## Caenorhabditis elegans Fatty acid-binding protein homolog 9 (lbp-9)

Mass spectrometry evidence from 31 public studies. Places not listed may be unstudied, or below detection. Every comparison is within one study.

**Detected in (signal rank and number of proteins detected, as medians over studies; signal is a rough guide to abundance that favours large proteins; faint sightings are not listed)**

- embryo	#77 of 1900 (1 study)
- dauer larva	#220 of 3100 (1 study)
- whole body	#280 of 3300 (8 studies, middle half 170 to 360)
- adult worm	#220 of 2100 (1 study)
- whole organism	#320 of 4100 (6 studies, 110 to 470)
- gravid adult	#290 of 3400 (1 study)
- germline	#160 of 720 (1 study)
- larva	#360 of 3300 (1 study)
- gonad	#330 of 2500 (1 study)
- whole worm	#250 of 1400 (1 study)
- young adult	#480 of 4900 (3 studies, 300 to 1500)
- whole animal	#490 of 4700 (4 studies, 400 to 720)
- intestine	#350 of 2100 (1 study)
- L4 larva	#580 of 1700 (1 study)

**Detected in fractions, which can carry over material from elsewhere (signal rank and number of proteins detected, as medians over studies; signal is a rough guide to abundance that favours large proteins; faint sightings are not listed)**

- whole-animal lysate, soluble fraction	#130 of 4000 (1 study)
- whole animal, polysomes	#590 of 2900 (1 study)
- whole animal, insoluble fraction	#690 of 3900 (1 study)

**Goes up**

- adult day 10 vs adult day 1, in single whole adult Caenorhabditis elegans worms: 1.7-fold (n=10)
- cisplatin (300 ug/ml, 6 h) vs untreated, in 1-day-old adult Caenorhabditis elegans wild-type worms: 1.4-fold (n=4)

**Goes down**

- L3 larvae (exiting dauer) vs dauer larvae, in whole daf-2(e1370) mutant Caenorhabditis elegans larvae: 1.8-fold (n=3)
- added Sip1 vs no added chaperone, in insoluble fraction of lysate from non-synchronized hsp-17 deletion Caenorhabditis elegans heated at 37 °C: 8.8-fold (n=4)
- daf-2(e1370) vs wild type, both at day 15 of adulthood, in whole adult C. elegans worms: 2-fold (n=4)

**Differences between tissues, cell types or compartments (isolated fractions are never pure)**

- gonad vs intestine, in Caenorhabditis elegans: 2.5-fold higher (n=3)